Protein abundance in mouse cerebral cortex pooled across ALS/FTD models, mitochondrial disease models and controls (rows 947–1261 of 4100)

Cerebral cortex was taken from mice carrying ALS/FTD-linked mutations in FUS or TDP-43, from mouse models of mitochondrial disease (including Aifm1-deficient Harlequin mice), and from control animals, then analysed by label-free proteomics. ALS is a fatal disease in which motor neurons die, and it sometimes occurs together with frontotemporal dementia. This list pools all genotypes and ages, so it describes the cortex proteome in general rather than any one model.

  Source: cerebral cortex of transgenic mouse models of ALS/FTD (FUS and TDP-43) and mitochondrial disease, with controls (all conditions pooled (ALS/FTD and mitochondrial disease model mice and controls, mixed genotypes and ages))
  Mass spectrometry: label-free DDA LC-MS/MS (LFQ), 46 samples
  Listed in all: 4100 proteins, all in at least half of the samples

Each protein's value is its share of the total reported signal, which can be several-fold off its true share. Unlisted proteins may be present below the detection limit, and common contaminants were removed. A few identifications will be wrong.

  Core histone macro-H2A.1 (Macroh2a1) [Q9QZQ8]; 110 ppm
  Nucleosome assembly protein 1-like 1 (Nap1l1) [P28656]; 110 ppm, detected in 39 of 46
  Protein SET (Set) [Q9EQU5]; 110 ppm, detected in 45 of 46
  Flotillin-2 (Flot2) [Q60634]; 110 ppm
  Intercellular adhesion molecule 5 (Icam5) [Q60625]; 110 ppm, detected in 42 of 46
  NADH dehydrogenase [ubiquinone] iron-sulfur protein 6, mitochondrial (Ndufs6) [P52503]; 110 ppm
  Syntaxin-12 (Stx12) [Q9ER00]; 110 ppm
  COP9 signalosome complex subunit 2 (Cops2) [P61202]; 110 ppm
  26S proteasome regulatory subunit 8 (Psmc5) [P62196]; 110 ppm
  GMP synthase [glutamine-hydrolyzing] (Gmps) [Q3THK7]; 110 ppm
  Ribonuclease inhibitor (Rnh1) [Q91VI7]; 110 ppm
  Protein-arginine deiminase type-2 (Padi2) [Q08642]; 110 ppm, detected in 45 of 46
  Cell adhesion molecule 1 (Cadm1) [Q8R5M8]; 110 ppm, detected in 45 of 46
  Small ribosomal subunit protein uS11 (Rps14) [P62264]; 110 ppm, detected in 44 of 46
  14-3-3 protein sigma (Sfn) [O70456]; 110 ppm, detected in 45 of 46
  Disintegrin and metalloproteinase domain-containing protein 23 (Adam23) [Q9R1V7]; 110 ppm
  Putative adenosylhomocysteinase 3 (Ahcyl2) [Q68FL4]; 110 ppm
  Monoglyceride lipase (Mgll) [O35678]; 110 ppm, detected in 44 of 46
  S-adenosylmethionine synthase isoform type-2 (Mat2a) [Q3THS6]; 110 ppm
  SH3-containing GRB2-like protein 3-interacting protein 1 (Sgip1) [Q8VD37]; 110 ppm, detected in 44 of 46
  Propionyl-CoA carboxylase beta chain, mitochondrial (Pccb) [Q99MN9]; 100 ppm
  Serine/arginine-rich splicing factor 1 (Srsf1) [Q6PDM2]; 100 ppm
  Adenosine kinase (Adk) [P55264]; 100 ppm, detected in 45 of 46
  Phospholipid phosphatase 3 (Plpp3) [Q99JY8]; 100 ppm, detected in 45 of 46
  Far upstream element-binding protein 2 (Khsrp) [Q3U0V1]; 100 ppm
  NADH dehydrogenase [ubiquinone] 1 beta subcomplex subunit 11, mitochondrial (Ndufb11) [O09111]; 100 ppm, detected in 45 of 46
  Ketimine reductase mu-crystallin (Crym) [O54983]; 100 ppm, detected in 43 of 46
  Coronin-2B (Coro2b) [Q8BH44]; 100 ppm
  Sorting nexin-1 (Snx1) [Q9WV80]; 100 ppm
  ELAV-like protein 1 (Elavl1) [P70372]; 100 ppm
  Catenin delta-2 (Ctnnd2) [O35927]; 100 ppm, detected in 45 of 46
  Myelin expression factor 2 (Myef2) [Q8C854]; 100 ppm
  Branched-chain-amino-acid aminotransferase, cytosolic (Bcat1) [P24288]; 100 ppm, detected in 45 of 46
  NEDD8-conjugating enzyme Ubc12 (Ube2m) [P61082]; 100 ppm
  Ubiquitin carboxyl-terminal hydrolase isozyme L3 (Uchl3/Uchl4) [Q9JKB1]; 100 ppm
  Latexin (Lxn) [P70202]; 100 ppm, detected in 44 of 46
  Chloride intracellular channel protein 4 (Clic4) [Q9QYB1]; 100 ppm
  Calcyclin-binding protein (Cacybp) [Q9CXW3]; 100 ppm
  Staphylococcal nuclease domain-containing protein 1 (Snd1) [Q78PY7]; 100 ppm
  Protein disulfide-isomerase A4 (Pdia4) [P08003]; 100 ppm
  SH3 and multiple ankyrin repeat domains protein 3 (Shank3) [Q4ACU6]; 100 ppm, detected in 45 of 46
  Serine/threonine-protein phosphatase 2A 56 kDa regulatory subunit (Ppp2r5d) [Q91V89]; 100 ppm
  NADH-ubiquinone oxidoreductase chain 5 (Mtnd5) [P03921]; 100 ppm
  Sorcin (Sri) [Q6P069]; 100 ppm
  Succinate dehydrogenase cytochrome b560 subunit, mitochondrial (Sdhc) [Q9CZB0]; 100 ppm, detected in 41 of 46
  Kinesin-like protein KIF1A (Kif1a) [P33173]; 100 ppm, detected in 45 of 46
  Actin-binding LIM protein 2 (Ablim2) [Q8BL65]; 100 ppm
  ArfGAP with dual PH domains 1 (Adap1) [E9PY16]; 99 ppm
  Microtubule cross-linking factor 3 (Mtcl3) [Q6NZL0]; 99 ppm, detected in 45 of 46
  Large ribosomal subunit protein eL20 (Rpl18a) [P62717]; 99 ppm
  RNA binding motif protein, X-linked-like-1 (Rbmxl1) [Q91VM5]; 99 ppm
  Acyl-coenzyme A thioesterase 9, mitochondrial (Acot9/Acot10) [Q9R0X4]; 99 ppm, detected in 45 of 46
  DnaJ homolog subfamily A member 1 (Dnaja1) [P63037]; 99 ppm, detected in 44 of 46
  Proteasome subunit beta type-3 (Psmb3) [Q9R1P1]; 99 ppm
  Hsp90 co-chaperone Cdc37 (Cdc37) [Q61081]; 99 ppm
  Valine--tRNA ligase (Vars1) [Q9Z1Q9]; 99 ppm
  MICOS complex subunit Mic25 (Chchd6) [Q91VN4]; 98 ppm, detected in 44 of 46
  Epsin-1 (Epn1) [Q80VP1]; 98 ppm, detected in 45 of 46
  Elongation factor 1-delta (Eef1d) [A0A0R4J1E2]; 98 ppm, detected in 45 of 46
  4-trimethylaminobutyraldehyde dehydrogenase (Aldh9a1) [Q9JLJ2]; 98 ppm
  Tetraspanin-7 (Tspan7) [Q62283]; 98 ppm, detected in 45 of 46
  Saccharopine dehydrogenase-like oxidoreductase (Sccpdh) [Q8R127]; 98 ppm, detected in 45 of 46
  Vacuolar protein sorting-associated protein 29 (Vps29) [Q9QZ88]; 98 ppm, detected in 44 of 46
  Fatty acid-binding protein, brain (Fabp7) [P51880]; 97 ppm, detected in 45 of 46
  Acyl-coenzyme A thioesterase 13 (Acot13) [Q9CQR4]; 97 ppm
  COP9 signalosome complex subunit 1 (Gps1) [Q99LD4]; 97 ppm
  Glutamate decarboxylase 1 (Gad1) [P48318]; 97 ppm, detected in 45 of 46
  Very-long-chain enoyl-CoA reductase (Tecr) [Q9CY27]; 97 ppm, detected in 45 of 46
  Dual specificity protein phosphatase 3 (Dusp3) [Q9D7X3]; 97 ppm, detected in 44 of 46
  Large ribosomal subunit protein eL22 (Rpl22) [P67984]; 96 ppm, detected in 45 of 46
  Glutamate receptor 3 (Gria3) [Q9Z2W9]; 96 ppm, detected in 45 of 46
  Inositol 1,4,5-trisphosphate-gated calcium channel ITPR1 (Itpr1) [P11881]; 96 ppm
  Contactin-associated protein-like 2 (Cntnap2) [Q9CPW0]; 96 ppm
  Synaptobrevin homolog YKT6 (Ykt6) [Q9CQW1]; 96 ppm
  Mitogen-activated protein kinase 10 (Mapk10) [Q61831]; 95 ppm, detected in 45 of 46
  Heterogeneous nuclear ribonucleoprotein Q (Syncrip) [Q7TMK9]; 95 ppm
  RNA-binding protein 12 (Rbm12) [Q8R4X3]; 95 ppm, detected in 36 of 46
  Protein SGT1 homolog (Sugt1) [Q9CX34]; 94 ppm
  ARF GTPase-activating protein GIT1 (Git1) [Q68FF6]; 94 ppm, detected in 45 of 46
  Core histone macro-H2A.2 (Macroh2a2) [Q8CCK0]; 94 ppm
  Tropomyosin 3, related sequence 7 (Tpm3-rs7) [D3Z2H9]; 94 ppm
  NADP-dependent malic enzyme (Me1) [P06801]; 94 ppm
  Elongin-C (Eloc) [P83940]; 94 ppm, detected in 45 of 46
  Nuclear transport factor 2 (Nutf2) [P61971]; 94 ppm, detected in 45 of 46
  Glutamate receptor ionotropic, NMDA 1 (Grin1) [P35438]; 94 ppm
  Aquaporin-4 (Aqp4) [P55088]; 94 ppm
  Ubiquitin-conjugating enzyme E2 L3 (Ube2l3) [P68037]; 94 ppm, detected in 44 of 46
  Carboxypeptidase E (Cpe) [Q00493]; 94 ppm
  LIM zinc-binding domain-containing Nebulette (Nebl) [Q9DC07]; 94 ppm, detected in 45 of 46
  Nuclear migration protein nudC (Nudc) [O35685]; 94 ppm, detected in 45 of 46
  Drebrin-like protein (Dbnl) [Q62418]; 93 ppm
  Serine hydrolase BPHL (Bphl) [Q8R164]; 93 ppm
  OX-2 membrane glycoprotein (Cd200) [O54901]; 93 ppm, detected in 44 of 46
  Argininosuccinate synthase (Ass1) [P16460]; 93 ppm
  Serine/threonine-protein kinase MARK2 (Mark2) [Q05512]; 93 ppm, detected in 45 of 46
  Sideroflexin-1 (Sfxn1) [Q99JR1]; 93 ppm, detected in 45 of 46
  Glucose-6-phosphate 1-dehydrogenase X (G6pdx) [Q00612]; 92 ppm
  26S proteasome regulatory subunit 6B (Psmc4) [P54775]; 92 ppm
  Adenylosuccinate synthetase isozyme 2 (Adss2) [P46664]; 92 ppm
  NADH dehydrogenase [ubiquinone] 1 beta subcomplex subunit 6 (Ndufb6) [Q3UIU2]; 92 ppm, detected in 45 of 46
  Monofunctional C1-tetrahydrofolate synthase, mitochondrial (Mthfd1l) [Q3V3R1]; 92 ppm, detected in 45 of 46
  Synaptosomal-associated protein 47 (Snap47) [Q8R570]; 92 ppm
  Eukaryotic translation initiation factor 3 subunit A (Eif3a) [P23116]; 92 ppm
  Ganglioside-induced differentiation-associated protein 1-like 1 (Gdap1l1) [Q8VE33]; 91 ppm, detected in 44 of 46
  Long-chain-fatty-acid--CoA ligase 1 (Acsl1) [P41216]; 91 ppm
  SH3 and multiple ankyrin repeat domains protein 2 (Shank2) [Q80Z38]; 91 ppm, detected in 44 of 46
  Transporter (Slc6a5) [B2RQX9]; 91 ppm, detected in 42 of 46
  Gamma-aminobutyric acid receptor subunit beta-3 (Gabrb3) [P63080]; 91 ppm, detected in 44 of 46
  Sorting nexin-3 (Snx3) [O70492]; 91 ppm
  Phenylalanine--tRNA ligase beta subunit (Farsb) [Q9WUA2]; 91 ppm
  Heterochromatin protein 1-binding protein 3 (Hp1bp3) [Q3TEA8]; 91 ppm
  Endonuclease domain-containing 1 protein (Endod1) [Q8C522]; 90 ppm
  Cystatin-B (Cstb) [Q62426]; 90 ppm
  Ankyrin-1 (Ank1) [Q02357]; 90 ppm
  PRA1 family protein 3 (Arl6ip5) [Q8R5J9]; 90 ppm
  Large ribosomal subunit protein eL24 (Rpl24) [Q8BP67]; 90 ppm
  Rho guanine nucleotide exchange factor 2 (Arhgef2) [Q60875]; 90 ppm
  Small glutamine-rich tetratricopeptide repeat-containing protein alpha (Sgta) [Q8BJU0]; 90 ppm, detected in 45 of 46
  General vesicular transport factor p115 (Uso1) [Q9Z1Z0]; 90 ppm
  Calcium-binding protein 39 (Cab39) [Q06138]; 90 ppm, detected in 45 of 46
  Eukaryotic translation initiation factor 2 subunit 3, X-linked (Eif2s3x) [Q9Z0N1]; 90 ppm, detected in 45 of 46
  Major prion protein (Prnp) [P04925]; 90 ppm, detected in 45 of 46
  PC4 and SFRS1-interacting protein (Psip1) [Q99JF8]; 89 ppm
  Phosphoserine phosphatase (Psph) [Q99LS3]; 89 ppm, detected in 42 of 46
  Phosphatidylinositol-3-phosphatase SAC1 (Sacm1l) [Q9EP69]; 89 ppm
  Toll-interacting protein (Tollip) [Q9QZ06]; 89 ppm
  Protein kinase C and casein kinase substrate in neurons protein 2 (Pacsin2) [Q9WVE8]; 89 ppm
  Large ribosomal subunit protein uL6 (Rpl9) [P51410]; 89 ppm, detected in 45 of 46
  Adapter molecule crk (Crk) [Q64010]; 89 ppm
  AP-1 complex subunit mu-1 (Ap1m1) [P35585]; 89 ppm
  Protein phosphatase 1A (Ppm1a) [P49443]; 89 ppm, detected in 45 of 46
  Kelch repeat and BTB domain-containing protein 11 (Kbtbd11) [Q8BNW9]; 88 ppm, detected in 45 of 46
  Alpha-actinin-2 (Actn2) [Q9JI91]; 88 ppm, detected in 45 of 46
  Arginine--tRNA ligase, cytoplasmic (Rars1) [Q9D0I9]; 88 ppm
  Large ribosomal subunit protein uL13 (Rpl13a) [P19253]; 88 ppm
  Large ribosomal subunit protein uL16 (Rpl10/Rpl10l) [Q6ZWV3]; 88 ppm
  Aspartyl aminopeptidase (Dnpep) [Q9Z2W0]; 88 ppm
  26S proteasome non-ATPase regulatory subunit 12 (Psmd12) [Q9D8W5]; 88 ppm
  Apoptosis-inducing factor 1, mitochondrial (Aifm1) [Q9Z0X1]; 88 ppm, detected in 45 of 46
  Proliferation-associated protein 2G4 (Pa2g4) [P50580]; 88 ppm, detected in 44 of 46
  Histone H2A.V (H2az2/H2az1) [Q3THW5]; 88 ppm, detected in 43 of 46
  Alpha-endosulfine (Ensa) [P60840]; 88 ppm, detected in 45 of 46
  Proteasome subunit alpha type-2 (Psma2) [P49722]; 88 ppm, detected in 45 of 46
  26S proteasome regulatory subunit 10B (Psmc6) [P62334]; 88 ppm
  ATP-dependent (S)-NAD(P)H-hydrate dehydratase (Naxd) [Q9CZ42]; 88 ppm
  ATPase GET3 (Get3) [O54984]; 88 ppm
  Lymphocyte antigen 6H (Ly6h) [Q9WUC3]; 88 ppm, detected in 45 of 46
  Echinoderm microtubule-associated protein-like 1 (Eml1) [Q05BC3]; 87 ppm, detected in 45 of 46
  Large ribosomal subunit protein uL2 (Rpl8) [P62918]; 87 ppm, detected in 45 of 46
  Coatomer subunit alpha (Copa) [Q8CIE6]; 86 ppm
  Coronin-1B (Coro1b) [Q9WUM3]; 86 ppm, detected in 45 of 46
  Guanine nucleotide-binding protein G(I)/G(S)/G(O) subunit gamma-4 (Gng4) [P50153]; 86 ppm, detected in 43 of 46
  Protein transport protein Sec31A (Sec31a) [Q3UPL0]; 86 ppm
  Kinesin-1 heavy chain (Kif5b) [Q61768]; 86 ppm, detected in 45 of 46
  TAR DNA-binding protein 43 (Tardbp) [Q921F2]; 86 ppm, detected in 44 of 46
  Actin-related protein 3B (Actr3b) [Q641P0]; 86 ppm, detected in 44 of 46
  Proteasome subunit beta type-6 (Psmb6) [Q60692]; 86 ppm
  Guanine nucleotide-binding protein subunit alpha-11 (Gna11) [P21278]; 86 ppm, detected in 45 of 46
  Geranylgeranyl transferase type-2 subunit alpha (Rabggta) [Q9JHK4]; 86 ppm
  Contactin-2 (Cntn2) [Q61330]; 86 ppm
  Large ribosomal subunit protein eL36 (Rpl36) [P47964]; 85 ppm, detected in 45 of 46
  26S proteasome regulatory subunit 4 (Psmc1) [P62192]; 85 ppm, detected in 44 of 46
  Peroxiredoxin-like 2A (Prxl2a) [Q9CYH2]; 85 ppm
  Low molecular weight phosphotyrosine protein phosphatase (Acp1) [Q561M1]; 85 ppm, detected in 45 of 46
  Amyloid-beta precursor protein (App) [P12023]; 85 ppm, detected in 45 of 46
  Mitochondrial glutamate carrier 2 (Slc25a18) [Q9DB41]; 84 ppm
  Hepatic and glial cell adhesion molecule (Hepacam) [Q640R3]; 84 ppm, detected in 45 of 46
  Plexin-A4 (Plxna4) [Q80UG2]; 84 ppm
  Very long-chain specific acyl-CoA dehydrogenase, mitochondrial (Acadvl) [P50544]; 84 ppm
  Secretogranin-2 (Scg2) [Q03517]; 83 ppm, detected in 45 of 46
  Ornithine aminotransferase, mitochondrial (Oat) [P29758]; 83 ppm
  Guanine nucleotide-binding protein G(I)/G(S)/G(O) subunit gamma-7 (Gng7) [Q61016]; 83 ppm
  Cytoplasmic dynein 1 light intermediate chain 2 (Dync1li2) [Q6PDL0]; 83 ppm
  Prolyl endopeptidase (Prep) [Q9QUR6]; 83 ppm
  Inorganic pyrophosphatase 2, mitochondrial (Ppa2) [Q91VM9]; 83 ppm, detected in 45 of 46
  Peptidyl-prolyl cis-trans isomerase FKBP2 (Fkbp2) [P45878]; 83 ppm, detected in 44 of 46
  AP-3 complex subunit mu-2 (Ap3m2) [Q8R2R9]; 83 ppm
  Very-long-chain 3-oxoacyl-CoA reductase (Hsd17b12) [O70503]; 83 ppm
  Mitochondrial pyruvate carrier 1 (Mpc1) [P63030]; 83 ppm
  Tricarboxylate transport protein, mitochondrial (Slc25a1) [Q8JZU2]; 83 ppm
  Casein kinase II subunit beta (Csnk2b) [P67871]; 82 ppm, detected in 45 of 46
  Tyrosine-protein phosphatase non-receptor type 11 (Ptpn11) [P35235]; 82 ppm, detected in 45 of 46
  Ras-related protein Rab-35 (Rab35) [Q6PHN9]; 82 ppm, detected in 43 of 46
  Heat shock-related 70 kDa protein 2 (Hspa2) [P17156]; 82 ppm, detected in 45 of 46
  Protocadherin 1 (Pcdh1) [F7BJK1]; 82 ppm
  Bleomycin hydrolase (Blmh) [Q8R016]; 81 ppm
  ADP-ribosylation factor GTPase-activating protein 1 (Arfgap1) [Q9EPJ9]; 81 ppm, detected in 44 of 46
  Caytaxin (Atcay) [Q8BHE3]; 81 ppm, detected in 44 of 46
  F-box/LRR-repeat protein 16 (Fbxl16) [A2RT62]; 81 ppm, detected in 44 of 46
  Mannose-6-phosphate isomerase (Mpi) [Q924M7]; 81 ppm, detected in 45 of 46
  Transcription intermediary factor 1-beta (Trim28) [Q62318]; 81 ppm
  Large ribosomal subunit protein eL14 (Rpl14) [Q9CR57]; 81 ppm
  Transmembrane protein 65 (Tmem65) [Q4VAE3]; 81 ppm, detected in 45 of 46
  Neurabin-2 (Ppp1r9b) [Q6R891]; 81 ppm, detected in 45 of 46
  Large ribosomal subunit protein uL24 (Rpl26) [P61255]; 80 ppm
  5'-nucleotidase domain-containing protein 3 (Nt5dc3) [Q3UHB1]; 80 ppm, detected in 45 of 46
  Tubulin alpha chain-like 3 (Tubal3) [Q3UX10]; 80 ppm, detected in 34 of 46
  Interleukin enhancer-binding factor 2 (Ilf2) [Q9CXY6]; 80 ppm, detected in 45 of 46
  Coatomer subunit beta' (Copb2) [O55029]; 80 ppm, detected in 45 of 46
  Phosphatidate cytidylyltransferase 2 (Cds2) [Q99L43]; 80 ppm, detected in 45 of 46
  Laminin subunit gamma-1 (Lamc1) [P02468]; 80 ppm
  Septin-4 (Septin4) [P28661]; 79 ppm
  Glutamate receptor ionotropic, NMDA 2B (Grin2b) [Q01097]; 79 ppm, detected in 44 of 46
  Lamin-B2 (Lmnb2) [P21619]; 79 ppm
  Leucine-rich repeat-containing protein 57 (Lrrc57) [Q9D1G5]; 79 ppm, detected in 45 of 46
  Ermin (Ermn) [Q5EBJ4]; 79 ppm, detected in 44 of 46
  Dolichyl-diphosphooligosaccharide--protein glycosyltransferase subunit 2 (Rpn2) [Q9DBG6]; 78 ppm, detected in 45 of 46
  Ras-related protein Rab-1B (Rab1b) [Q9D1G1]; 78 ppm, detected in 42 of 46
  Rap1 GTPase-activating protein 1 (Rap1gap) [A2ALS5]; 78 ppm, detected in 45 of 46
  Inositol-trisphosphate 3-kinase A (Itpka) [Q8R071]; 78 ppm, detected in 33 of 46
  COP9 signalosome complex subunit 6 (Cops6) [O88545]; 78 ppm
  Phosphatidylinositol 5-phosphate 4-kinase type-2 alpha (Pip4k2a) [O70172]; 78 ppm, detected in 45 of 46
  Sodium/calcium exchanger 1 (Slc8a1) [P70414]; 78 ppm
  Small ribosomal subunit protein eS7 (Rps7) [P62082]; 78 ppm, detected in 45 of 46
  Neutral amino acid transporter A (Slc1a4) [O35874]; 78 ppm, detected in 44 of 46
  Protein-tyrosine kinase 2-beta (Ptk2b) [Q9QVP9]; 78 ppm, detected in 41 of 46
  TFG protein (Tfg) [Q9Z1A1]; 78 ppm, detected in 45 of 46
  Eukaryotic translation initiation factor 4, gamma 1 (Eif4g1) [E9PVC5]; 77 ppm
  Pre-mRNA-processing factor 19 (Prpf19) [Q99KP6]; 77 ppm, detected in 43 of 46
  Large ribosomal subunit protein uL22 (Rpl17) [Q9CPR4]; 77 ppm, detected in 45 of 46
  Protein arginine N-methyltransferase 1 (Prmt1) [Q9JIF0]; 77 ppm, detected in 45 of 46
  Dynactin subunit 3 (Dctn3) [Q9Z0Y1]; 77 ppm, detected in 44 of 46
  BDNF/NT-3 growth factors receptor (Ntrk2) [P15209]; 77 ppm, detected in 43 of 46
  Dual specificity mitogen-activated protein kinase kinase 4 (Map2k4) [P47809]; 77 ppm, detected in 44 of 46
  Chondroitin sulfate proteoglycan 5 (Cspg5) [Q71M36]; 77 ppm, detected in 42 of 46
  Eukaryotic translation initiation factor 2 subunit 1 (Eif2s1) [Q6ZWX6]; 76 ppm, detected in 45 of 46
  Biliverdin reductase A (Blvra) [Q9CY64]; 76 ppm
  Vacuolar protein sorting-associated protein 26B (Vps26b) [Q8C0E2]; 76 ppm
  3-hydroxyisobutyryl-CoA hydrolase, mitochondrial (Hibch) [Q8QZS1]; 76 ppm, detected in 44 of 46
  Gamma-aminobutyric acid receptor-associated protein-like 2 (Gabarapl2) [P60521]; 76 ppm, detected in 44 of 46
  Heat shock 70 kDa protein 1A (Hspa1a/Hspa1b) [Q61696]; 75 ppm
  CYFIP-related Rac1 interactor A (Cyria) [Q8BHZ0]; 75 ppm, detected in 44 of 46
  Probable proton-coupled zinc antiporter SLC30A3 (Slc30a3) [P97441]; 75 ppm, detected in 42 of 46
  Calcium/calmodulin-dependent protein kinase type 1D (Camk1d) [Q8BW96]; 75 ppm, detected in 44 of 46
  Protein phosphatase 1E (Ppm1e) [Q80TL0]; 75 ppm, detected in 43 of 46
  Metabotropic glutamate receptor 3 (Grm3) [Q9QYS2]; 74 ppm, detected in 44 of 46
  Oxaloacetate tautomerase Fahd2a, mitochondrial (Fahd2a) [Q3TC72]; 74 ppm
  Calcium uniporter protein, mitochondrial (Mcu) [Q3UMR5]; 74 ppm, detected in 45 of 46
  NADP-dependent malic enzyme, mitochondrial (Me3) [Q8BMF3]; 74 ppm
  Serine protease inhibitor A3K (Serpina3k) [P07759]; 74 ppm, detected in 44 of 46
  Cullin-5 (Cul5) [Q9D5V5]; 74 ppm, detected in 45 of 46
  Ferrochelatase, mitochondrial (Fech) [P22315]; 74 ppm
  Guanine nucleotide-binding protein subunit alpha-13 (Gna13) [P27601]; 74 ppm
  Ubiquitin-conjugating enzyme E2 D3 (Ube2d3) [P61079]; 74 ppm, detected in 44 of 46
  Transcription elongation factor A protein-like 5 (Tceal5) [Q8CCT4]; 73 ppm, detected in 44 of 46
  Serine/threonine-protein phosphatase PP1-alpha catalytic subunit (Ppp1ca) [P62137]; 73 ppm, detected in 43 of 46
  Neurexin-3 (Nrxn3) [Q6P9K9]; 73 ppm, detected in 45 of 46
  DCC-interacting protein 13-alpha (Appl1) [Q8K3H0]; 73 ppm, detected in 45 of 46
  G-protein coupled receptor 37-like 1 (Gpr37l1) [Q99JG2]; 73 ppm, detected in 43 of 46
  Heterogeneous nuclear ribonucleoprotein A/B (Hnrnpab) [Q99020]; 73 ppm, detected in 45 of 46
  Large ribosomal subunit protein eL32 (Rpl32) [P62911]; 73 ppm, detected in 44 of 46
  aldose reductase (Akr1b10) [G5E895]; 73 ppm, detected in 45 of 46
  Methyl-CpG-binding protein 2 (Mecp2) [Q9Z2D6]; 72 ppm, detected in 45 of 46
  FXYD domain-containing ion transport regulator 6 (Fxyd6) [Q9D164]; 72 ppm, detected in 45 of 46
  Glutaredoxin-3 (Glrx3) [Q9CQM9]; 72 ppm
  Huntingtin (Htt) [P42859]; 72 ppm
  Mitochondrial Rho GTPase 1 (Rhot1) [Q8BG51]; 72 ppm, detected in 44 of 46
  Cytochrome c oxidase subunit 1 (Mtco1) [P00397]; 72 ppm, detected in 37 of 46
  Thioredoxin-related transmembrane protein 2 (Tmx2) [Q9D710]; 72 ppm
  Inosine triphosphate pyrophosphatase (Itpa) [Q9D892]; 72 ppm
  WD repeat-containing protein 47 (Wdr47) [Q8CGF6]; 72 ppm
  Eukaryotic translation initiation factor 3 subunit C (Eif3c) [Q8R1B4]; 72 ppm
  Small ribosomal subunit protein eS27 (Rps27) [Q6ZWU9]; 71 ppm, detected in 45 of 46
  Gamma-aminobutyric acid receptor subunit alpha-1 (Gabra1) [P62812]; 71 ppm, detected in 44 of 46
  Sorting nexin-2 (Snx2) [Q9CWK8]; 71 ppm, detected in 45 of 46
  COP9 signalosome complex subunit 5 (Cops5) [O35864]; 71 ppm
  DnaJ homolog subfamily C member 11 (Dnajc11) [Q5U458]; 71 ppm, detected in 45 of 46
  Cytoplasmic dynein 1 intermediate chain 1 (Dync1i1) [O88485]; 71 ppm, detected in 44 of 46
  NADH-ubiquinone oxidoreductase chain 4 (Mtnd4) [P03911]; 71 ppm
  STE20/SPS1-related proline-alanine-rich protein kinase (Stk39) [Q9Z1W9]; 71 ppm
  Peroxisomal multifunctional enzyme type 2 (Hsd17b4) [P51660]; 71 ppm
  Sodium-dependent neutral amino acid transporter SLC6A17 (Slc6a17) [Q8BJI1]; 70 ppm, detected in 45 of 46
  Myosin light chain 1/3, skeletal muscle isoform (Myl1) [P05977]; 70 ppm, detected in 45 of 46
  Misshapen-like kinase 1 (Mink1) [Q9JM52]; 70 ppm
  CUGBP Elav-like family member 2 (Celf2) [Q9Z0H4]; 70 ppm, detected in 41 of 46
  Sodium- and chloride-dependent glycine transporter 1 (Slc6a9) [P28571]; 70 ppm, detected in 45 of 46
  O-phosphoseryl-tRNA(Sec) selenium transferase (Sepsecs) [Q6P6M7]; 70 ppm
  Mitochondrial import receptor subunit TOM40 homolog (Tomm40) [Q9QYA2]; 70 ppm, detected in 45 of 46
  RasGAP-activating-like protein 1 (Rasal1) [Q9Z268]; 70 ppm, detected in 45 of 46
  Nascent polypeptide-associated complex subunit alpha, muscle-specific form (Naca) [P70670]; 70 ppm, detected in 44 of 46
  Small nuclear ribonucleoprotein Sm D3 (Snrpd3) [P62320]; 70 ppm
  ELAV-like protein 3 (Elavl3) [Q60900]; 69 ppm, detected in 45 of 46
  Cold shock domain-containing protein E1 (Csde1) [Q91W50]; 69 ppm, detected in 45 of 46
  26S proteasome non-ATPase regulatory subunit 5 (Psmd5) [Q8BJY1]; 69 ppm
  Large ribosomal subunit protein eL33 (Rpl35a) [O55142]; 69 ppm, detected in 44 of 46
  BTB/POZ domain-containing protein KCTD16 (Kctd16) [Q5DTY9]; 69 ppm, detected in 45 of 46
  Endoplasmic reticulum resident protein 29 (Erp29) [P57759]; 69 ppm
  Unconventional myosin-VI (Myo6) [Q64331]; 69 ppm
  Ataxin-10 (Atxn10) [P28658]; 69 ppm
  Isoleucine--tRNA ligase, cytoplasmic (Iars1) [Q8BU30]; 69 ppm
  Clusterin (Clu) [Q06890]; 69 ppm
  Neuronal calcium sensor 1 (Ncs1) [Q8BNY6]; 69 ppm, detected in 44 of 46
  Solute carrier family 2, facilitated glucose transporter member 1 (Slc2a1) [P17809]; 69 ppm
  Dynactin subunit 4 (Dctn4) [Q8CBY8]; 68 ppm, detected in 45 of 46
  Dual specificity calcium/calmodulin-dependent 3',5'-cyclic nucleotide phosphodiesterase 1B (Pde1b) [Q01065]; 68 ppm
  Eukaryotic translation initiation factor 3 subunit B (Eif3b) [Q8JZQ9]; 68 ppm
  Sterol carrier protein 2 (Scp2) [P32020]; 68 ppm, detected in 45 of 46
  Actin-related protein 2/3 complex subunit 5 (Arpc5) [Q9CPW4]; 68 ppm, detected in 45 of 46
  Galectin-1 (Lgals1) [P16045]; 68 ppm
  Nucleosome assembly protein 1-like 4 (Nap1l4) [Q78ZA7]; 67 ppm, detected in 45 of 46
  Vesicle-trafficking protein SEC22b (Sec22b) [O08547]; 67 ppm, detected in 45 of 46
  NADH dehydrogenase [ubiquinone] 1 beta subcomplex subunit 1 (Ndufb1) [P0DN34]; 67 ppm, detected in 44 of 46
  Neuroligin-2 (Nlgn2) [Q69ZK9]; 67 ppm
  Arf-GAP with SH3 domain, ANK repeat and PH domain-containing protein 1 (Asap1) [Q9QWY8]; 67 ppm
  Cystatin-C (Cst3) [P21460]; 67 ppm, detected in 45 of 46
  Beta-hexosaminidase subunit beta (Hexb) [P20060]; 67 ppm, detected in 45 of 46
  Hydroxymethylglutaryl-CoA synthase, cytoplasmic (Hmgcs1) [Q8JZK9]; 67 ppm
  Protein NDRG4 (Ndrg4) [Q8BTG7]; 67 ppm, detected in 45 of 46
  Leucine--tRNA ligase, cytoplasmic (Lars1) [Q8BMJ2]; 67 ppm, detected in 45 of 46
  Xaa-Pro aminopeptidase 1 (Xpnpep1) [Q6P1B1]; 67 ppm
  Disco-interacting protein 2 homolog B (Dip2b) [Q3UH60]; 67 ppm
  Glucosidase 2 subunit beta (Prkcsh) [O08795]; 67 ppm, detected in 45 of 46
  Sorting nexin-27 (Snx27) [Q3UHD6]; 67 ppm, detected in 45 of 46
  Alpha-1,3/1,6-mannosyltransferase ALG2 (Alg2) [Q9DBE8]; 66 ppm
  5'-3' exonuclease PLD3 (Pld3) [O35405]; 66 ppm, detected in 41 of 46